Title: Glycine max LOC100812875 (glutamine--tRNA ligase)

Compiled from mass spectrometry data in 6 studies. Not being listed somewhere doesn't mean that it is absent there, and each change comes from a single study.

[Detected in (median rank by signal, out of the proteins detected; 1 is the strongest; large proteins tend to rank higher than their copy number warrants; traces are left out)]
- root [rank 800 of 5500 (1 study)]
- seed [rank 850 of 3500 (1 study)]
- radicle [rank 930 of 3100 (1 study)]
- tofu [rank 650 of 1300 (1 study)]
- alternative protein food [rank 1300 of 4300 (1 study)]
- leaf [rank 2600 of 7200 (1 study)]